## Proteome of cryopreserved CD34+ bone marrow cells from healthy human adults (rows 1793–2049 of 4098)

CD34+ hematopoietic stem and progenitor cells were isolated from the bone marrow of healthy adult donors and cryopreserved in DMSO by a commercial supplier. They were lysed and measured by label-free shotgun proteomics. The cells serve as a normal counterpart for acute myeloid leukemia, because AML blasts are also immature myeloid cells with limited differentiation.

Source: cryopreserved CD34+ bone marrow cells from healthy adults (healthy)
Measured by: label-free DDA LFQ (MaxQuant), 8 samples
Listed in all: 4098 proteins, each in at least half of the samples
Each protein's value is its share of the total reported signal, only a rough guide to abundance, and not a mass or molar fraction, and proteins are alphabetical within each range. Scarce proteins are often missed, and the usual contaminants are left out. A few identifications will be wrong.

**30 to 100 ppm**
AARS2 Alanine--tRNA ligase, mitochondrial [Q5JTZ9]
ABCD3 ATP-binding cassette sub-family D member 3 [P28288]
ACADS Short-chain specific acyl-CoA dehydrogenase, mitochondrial [P16219]
ACOT9 Acyl-coenzyme A thioesterase 9, mitochondrial [Q9Y305]
ACOX1 Peroxisomal acyl-coenzyme A oxidase 1 [Q15067]
ADRM1 Proteasomal ubiquitin receptor ADRM1 [Q16186]
AP2A2 AP-2 complex subunit alpha-2 [O94973]
AP3M1 AP-3 complex subunit mu-1 [Q9Y2T2]
APOB Apolipoprotein B-100 [P04114]
ARHGEF18 Rho guanine nucleotide exchange factor 18 [Q6ZSZ5]
ARID1B AT-rich interactive domain-containing protein 1B [Q8NFD5]
ARL1 ADP-ribosylation factor-like protein 1 [P40616]
ARPC5L Actin-related protein 2/3 complex subunit 5-like protein [Q9BPX5]
ARRB2 Beta-arrestin-2 [P32121]
ASPH Aspartyl/asparaginyl beta-hydroxylase [Q12797]
ATG3 Ubiquitin-like-conjugating enzyme ATG3 [Q9NT62]
ATP5IF1 ATPase inhibitor, mitochondrial [Q9UII2]
ATP5MJ ATP synthase F(0) complex subunit j, mitochondrial [P56378]
ATP6V1E1 V-type proton ATPase subunit E 1 [P36543]
ATXN2L Ataxin-2-like protein [Q8WWM7]
BCAT1 Branched-chain-amino-acid aminotransferase, cytosolic [P54687]
BCCIP BRCA2 and CDKN1A-interacting protein [Q9P287]
BCKDHB 2-oxoisovalerate dehydrogenase subunit beta, mitochondrial [P21953]
BCS1L Mitochondrial chaperone BCS1 [Q9Y276]
BUD31 Protein BUD31 homolog [P41223]
BYSL Bystin [Q13895]
CAMK2G Calcium/calmodulin-dependent protein kinase type II subunit gamma [Q13555]
CAPN2 Calpain-2 catalytic subunit [P17655]
CARHSP1 Calcium-regulated heat-stable protein 1 [Q9Y2V2]
CBFB Core-binding factor subunit beta [Q13951]
CCDC22 Coiled-coil domain-containing protein 22 [O60826]
CCS Copper chaperone for superoxide dismutase [O14618]
CD2BP2 CD2 antigen cytoplasmic tail-binding protein 2 [O95400]
CD34 Hematopoietic progenitor cell antigen CD34 [P28906]
CD59 CD59 glycoprotein [P13987]
CDK11B/CDK11A Cyclin-dependent kinase 11B [P21127]
CDK5RAP3 CDK5 regulatory subunit-associated protein 3 [Q96JB5]
CHAMP1 Chromosome alignment-maintaining phosphoprotein 1 [Q96JM3]
CHID1 Chitinase domain-containing protein 1 [Q9BWS9]
CHMP4B Charged multivesicular body protein 4b [Q9H444]
CHTOP Chromatin target of PRMT1 protein [Q9Y3Y2]
CIAPIN1 Anamorsin [Q6FI81]
CISD1 CDGSH iron-sulfur domain-containing protein 1 [Q9NZ45]
CKAP4 Cytoskeleton-associated protein 4 [Q07065]
CLU Clusterin [P10909]
COASY Bifunctional coenzyme A synthase [Q13057]
COMMD3 COMM domain-containing protein 3 [Q9UBI1]
COPS5 COP9 signalosome complex subunit 5 [Q92905]
COPS7B COP9 signalosome complex subunit 7b [Q9H9Q2]
COQ9 Ubiquinone biosynthesis protein COQ9, mitochondrial [O75208]
CRLF3 Cytokine receptor-like factor 3 [Q8IUI8]
CTBP2 C-terminal-binding protein 2 [P56545]
CTR9 RNA polymerase-associated protein CTR9 homolog [Q6PD62]
CTSS Cathepsin S [P25774]
CUL1 Cullin-1 [Q13616]
CUL4A Cullin-4A [Q13619]
CWC15 Spliceosome-associated protein CWC15 homolog [Q9P013]
CZIB CXXC motif containing zinc binding protein [Q9NWV4]
DBI Acyl-CoA-binding protein [P07108]
DDT/DDTL D-dopachrome decarboxylase [P30046]
DDX27 Probable ATP-dependent RNA helicase DDX27 [Q96GQ7]
DDX47 Probable ATP-dependent RNA helicase DDX47 [Q9H0S4]
DERA Deoxyribose-phosphate aldolase [Q9Y315]
DFFA DNA fragmentation factor subunit alpha [O00273]
DHX30 ATP-dependent RNA helicase DHX30 [Q7L2E3]
DIS3 Exosome complex exonuclease RRP44 [Q9Y2L1]
DNAJA3 DnaJ homolog subfamily A member 3, mitochondrial [Q96EY1]
DNAJC3 DnaJ homolog subfamily C member 3 [Q13217]
DOCK11 Dedicator of cytokinesis protein 11 [Q5JSL3]
DSTN Destrin [P60981]
DTYMK Thymidylate kinase [P23919]
DYNLRB1/DYNLRB2 Dynein light chain roadblock-type 1 [Q9NP97]
EBNA1BP2 Probable rRNA-processing protein EBP2 [Q99848]
EBP 3-beta-hydroxysteroid-Delta(8),Delta(7)-isomerase [Q15125]
EEF1E1 Eukaryotic translation elongation factor 1 epsilon-1 [O43324]
EMD Emerin [P50402]
EMG1 Ribosomal RNA small subunit methyltransferase NEP1 [Q92979]
ENOPH1 Enolase-phosphatase E1 [Q9UHY7]
ENSA Alpha-endosulfine [O43768]
EPB41 Protein 4.1 [P11171]
EXOC4 Exocyst complex component 4 [Q96A65]
EXOSC5 Exosome complex component RRP46 [Q9NQT4]
EXOSC8 Exosome complex component RRP43 [Q96B26]
FCGRT IgG receptor FcRn large subunit p51 [P55899]
FUCA2 Plasma alpha-L-fucosidase [Q9BTY2]
GABPA GA-binding protein alpha chain [Q06546]
GALNT2 Polypeptide N-acetylgalactosaminyltransferase 2 [Q10471]
GATAD2A Transcriptional repressor p66-alpha [Q86YP4]
GATAD2B Transcriptional repressor p66-beta [Q8WXI9]
GDI1 Rab GDP dissociation inhibitor alpha [P31150]
GFM1 Elongation factor G, mitochondrial [Q96RP9]
GNAQ Guanine nucleotide-binding protein G(q) subunit alpha [P50148]
GNB4 Guanine nucleotide-binding protein subunit beta-4 [Q9HAV0]
GOT1 Aspartate aminotransferase, cytoplasmic [P17174]
GPX4 Phospholipid hydroperoxide glutathione peroxidase GPX4 [P36969]
GYG1 Glycogenin-1 [P46976]
HEBP2 Heme-binding protein 2 [Q9Y5Z4]
HMGN5 High mobility group nucleosome-binding domain-containing protein 5 [P82970]
HPCAL1 Hippocalcin-like protein 1 [P37235]
ICAM3 Intercellular adhesion molecule 3 [P32942]
IDH3B Isocitrate dehydrogenase [NAD] subunit beta, mitochondrial [O43837]
IGF2BP2 Insulin-like growth factor 2 mRNA-binding protein 2 [Q9Y6M1]
IRAG1 Inositol 1,4,5-triphosphate receptor associated 1 [Q9Y6F6]
ITPA Inosine triphosphate pyrophosphatase [Q9BY32]
IWS1 Protein IWS1 homolog [Q96ST2]
KDM3B Lysine-specific demethylase 3B [Q7LBC6]
LCP2 Lymphocyte cytosolic protein 2 [Q13094]
LEO1 RNA polymerase-associated protein LEO1 [Q8WVC0]
LIG1 DNA ligase 1 [P18858]
LRRC8D Volume-regulated anion channel subunit LRRC8D [Q7L1W4]
LSM14A Protein LSM14 homolog A [Q8ND56]
LSM7 U6 snRNA-associated Sm-like protein LSm7 [Q9UK45]
LTBP1 Latent-transforming growth factor beta-binding protein 1 [Q14766]
MAN2C1 Alpha-mannosidase 2C1 [Q9NTJ4]
MAP1S Microtubule-associated protein 1S [Q66K74]
MBD3 Methyl-CpG-binding domain protein 3 [O95983]
MCTS1 Malignant T-cell-amplified sequence 1 [Q9ULC4]
MEMO1 Protein MEMO1 [Q9Y316]
MFAP1 Microfibrillar-associated protein 1 [P55081]
MGMT Methylated-DNA--protein-cysteine methyltransferase [P16455]
MICAL1 [F-actin]-monooxygenase MICAL1 [Q8TDZ2]
MICOS13 MICOS complex subunit MIC13 [Q5XKP0]
MMS19 MMS19 nucleotide excision repair protein homolog [Q96T76]
MOB1A MOB kinase activator 1A [Q9H8S9]
MPI Mannose-6-phosphate isomerase [P34949]
MRPL1 Large ribosomal subunit protein uL1m [Q9BYD6]
MRPL44 Large ribosomal subunit protein mL44 [Q9H9J2]
MRPS31 Small ribosomal subunit protein mS31 [Q92665]
MRPS35 Small ribosomal subunit protein mS35 [P82673]
MSI2 RNA-binding protein Musashi homolog 2 [Q96DH6]
MSL1 Male-specific lethal 1 homolog [Q68DK7]
MYADM Myeloid-associated differentiation marker [Q96S97]
MYCBP c-Myc-binding protein [Q99417]
NADK2 NAD kinase 2, mitochondrial [Q4G0N4]
NARS2 Asparaginyl-tRNA synthetase [Q96I59]
NAXE NAD(P)H-hydrate epimerase [Q8NCW5]
NCSTN Nicastrin [Q92542]
NDUFA11 NADH dehydrogenase [ubiquinone] 1 alpha subcomplex subunit 11 [Q86Y39]
NDUFA2 NADH dehydrogenase [ubiquinone] 1 alpha subcomplex subunit 2 [O43678]
NDUFAF2 NADH dehydrogenase [ubiquinone] 1 alpha subcomplex assembly factor 2 [Q8N183]
NDUFB4 NADH dehydrogenase [ubiquinone] 1 beta subcomplex subunit 4 [O95168]
NDUFB5 NADH dehydrogenase [ubiquinone] 1 beta subcomplex subunit 5, mitochondrial [O43674]
NDUFB7 NADH dehydrogenase [ubiquinone] 1 beta subcomplex subunit 7 [P17568]
NDUFB8 NADH dehydrogenase [ubiquinone] 1 beta subcomplex subunit 8, mitochondrial [O95169]
NDUFS7 NADH dehydrogenase [ubiquinone] iron-sulfur protein 7, mitochondrial [O75251]
NDUFS8 NADH dehydrogenase [ubiquinone] iron-sulfur protein 8, mitochondrial [O00217]
NDUFV3 NADH dehydrogenase [ubiquinone] flavoprotein 3, mitochondrial [P56181]
NEDD8 Ubiquitin-like protein NEDD8 [Q15843]
NIFK MKI67 FHA domain-interacting nucleolar phosphoprotein [Q9BYG3]
NIPSNAP2 Protein NipSnap homolog 2 [O75323]
NME1 Nucleoside diphosphate kinase A [P15531]
NOP16 Nucleolar protein 16 [Q9Y3C1]
NSDHL Sterol-4-alpha-carboxylate 3-dehydrogenase, decarboxylating [Q15738]
NUCKS1 Nuclear ubiquitous casein and cyclin-dependent kinase substrate 1 [Q9H1E3]
NUP188 Nucleoporin NUP188 [Q5SRE5]
NUP88 Nuclear pore complex protein Nup88 [Q99567]
OSBP Oxysterol-binding protein 1 [P22059]
OSTC Oligosaccharyltransferase complex subunit OSTC [Q9NRP0]
PARVG Gamma-parvin [Q9HBI0]
PAXBP1 PAX3- and PAX7-binding protein 1 [Q9Y5B6]
PCNP PEST proteolytic signal-containing nuclear protein [Q8WW12]
PCYOX1L Prenylcysteine oxidase 1-like [Q8NBM8]
PCYT1A Choline-phosphate cytidylyltransferase A [P49585]
PEF1 Peflin [Q9UBV8]
PGRMC1 Membrane-associated progesterone receptor component 1 [O00264]
PICALM Phosphatidylinositol-binding clathrin assembly protein [Q13492]
PIGK GPI-anchor transamidase [Q92643]
PIK3R1 Phosphatidylinositol 3-kinase regulatory subunit alpha [P27986]
POLD2 DNA polymerase delta subunit 2 [P49005]
POLDIP2 Polymerase delta-interacting protein 2 [Q9Y2S7]
POLE3 DNA polymerase epsilon subunit 3 [Q9NRF9]
POLR1C DNA-directed RNA polymerases I and III subunit RPAC1 [O15160]
PPIL1 Peptidyl-prolyl cis-trans isomerase-like 1 [Q9Y3C6]
PPM1H Protein phosphatase 1H [Q9ULR3]
PPP1CC Serine/threonine-protein phosphatase PP1-gamma catalytic subunit [P36873]
PPP4R3A Serine/threonine-protein phosphatase 4 regulatory subunit 3A [Q6IN85]
PPP6C Serine/threonine-protein phosphatase 6 catalytic subunit [O00743]
PPP6R1 Serine/threonine-protein phosphatase 6 regulatory subunit 1 [Q9UPN7]
PQBP1 Polyglutamine-binding protein 1 [O60828]
PRAM1 PML-RARA-regulated adapter molecule 1 [Q96QH2]
PRKRA Interferon-inducible double-stranded RNA-dependent protein kinase activator A [O75569]
PRRC1 Protein PRRC1 [Q96M27]
PSMD10 26S proteasome non-ATPase regulatory subunit 10 [O75832]
PTBP3 Polypyrimidine tract-binding protein 3 [O95758]
PTGES2 Prostaglandin E synthase 2 [Q9H7Z7]
PTPN1 Tyrosine-protein phosphatase non-receptor type 1 [P18031]
PTPN11 Tyrosine-protein phosphatase non-receptor type 11 [Q06124]
PURA Transcriptional activator protein Pur-alpha [Q00577]
QKI KH domain-containing RNA-binding protein QKI [Q96PU8]
QTRT2 Queuine tRNA-ribosyltransferase accessory subunit 2 [Q9H974]
RAB18 Ras-related protein Rab-18 [Q9NP72]
RAB5B Ras-related protein Rab-5B [P61020]
RAD23A UV excision repair protein RAD23 homolog A [P54725]
RALB Ras-related protein Ral-B [P11234]
RAP2B Ras-related protein Rap-2b [P61225]
RBM26 RNA-binding protein 26 [Q5T8P6]
RBM28 RNA-binding protein 28 [Q9NW13]
RCOR3 REST corepressor 3 [Q9P2K3]
RIF1 Telomere-associated protein RIF1 [Q5UIP0]
RMDN1 Regulator of microtubule dynamics protein 1 [Q96DB5]
RPRD2 Regulation of nuclear pre-mRNA domain-containing protein 2 [Q5VT52]
RRP1 Ribosomal RNA processing protein 1 homolog A [P56182]
RRP1B Ribosomal RNA processing protein 1 homolog B [Q14684]
RUNX1 Runt-related transcription factor 1 [Q01196]
SACS Sacsin [Q9NZJ4]
SEC23A Protein transport protein Sec23A [Q15436]
SEC24C Protein transport protein Sec24C [P53992]
SEC61B Protein transport protein Sec61 subunit beta [P60468]
SEL1L Protein sel-1 homolog 1 [Q9UBV2]
SELENOF Selenoprotein F [O60613]
SERPINA3 Alpha-1-antichymotrypsin [P01011]
SERPINB10 Serpin B10 [P48595]
SLC4A1 Band 3 anion transport protein [P02730]
SMAP Small acidic protein [O00193]
SMARCA4 SWI/SNF-related matrix-associated actin-dependent regulator of chromatin subfamily A member 4 [P51532]
SMNDC1 Survival of motor neuron-related-splicing factor 30 [O75940]
SNAP23 Synaptosomal-associated protein 23 [O00161]
SORL1 Sortilin-related receptor [Q92673]
SREK1 Splicing regulatory glutamine/lysine-rich protein 1 [Q8WXA9]
STK4 Serine/threonine-protein kinase 4 [Q13043]
SUCLG1 Succinate--CoA ligase [ADP/GDP-forming] subunit alpha, mitochondrial [P53597]
SUCLG2 Succinate--CoA ligase [GDP-forming] subunit beta, mitochondrial [Q96I99]
SUMO1 Small ubiquitin-related modifier 1 [P63165]
TAOK3 Serine/threonine-protein kinase TAO3 [Q9H2K8]
TBCB Tubulin-folding cofactor B [Q99426]
TBRG4 FAST kinase domain-containing protein 4 [Q969Z0]
TGM2 Protein-glutamine gamma-glutamyltransferase 2 [P21980]
THOC1 THO complex subunit 1 [Q96FV9]
THOC3 THO complex subunit 3 [Q96J01]
TMA7 Translation machinery-associated protein 7 [Q9Y2S6]
TMEM33 Transmembrane protein 33 [P57088]
TMLHE Trimethyllysine dioxygenase, mitochondrial [Q9NVH6]
TNFAIP8 Tumor necrosis factor alpha-induced protein 8 [O95379]
TNPO3 Transportin-3 [Q9Y5L0]
TOMM40 Mitochondrial import receptor subunit TOM40 homolog [O96008]
TOMM7 Mitochondrial import receptor subunit TOM7 homolog [Q9P0U1]
TRIM22 E3 ubiquitin-protein ligase TRIM22 [Q8IYM9]
TSPAN14 Tetraspanin-14 [Q8NG11]
TUBA1A Tubulin alpha-1A chain [Q71U36]
TXNDC17 Thioredoxin domain-containing protein 17 [Q9BRA2]
UBR7 Putative E3 ubiquitin-protein ligase UBR7 [Q8N806]
UBXN7 UBX domain-containing protein 7 [O94888]
UFC1 Ubiquitin-fold modifier-conjugating enzyme 1 [Q9Y3C8]
UQCR10 Cytochrome b-c1 complex subunit 9 [Q9UDW1]
USP24 Ubiquitin carboxyl-terminal hydrolase 24 [Q9UPU5]
VAMP3 Vesicle-associated membrane protein 3 [Q15836]
VAMP7 Vesicle-associated membrane protein 7 [P51809]
VBP1 Prefoldin subunit 3 [P61758]
VIRMA Protein virilizer homolog [Q69YN4]
WASF2 Actin-binding protein WASF2 [Q9Y6W5]
WASHC4 WASH complex subunit 4 [Q2M389]
WDR36 WD repeat-containing protein 36 [Q8NI36]
XRCC1 DNA repair protein XRCC1 [P18887]
YY1 Transcriptional repressor protein YY1 [P25490]
ZC3H4 Zinc finger CCCH domain-containing protein 4 [Q9UPT8]
ZFR Zinc finger RNA-binding protein [Q96KR1]
ZW10 Centromere/kinetochore protein zw10 homolog [O43264]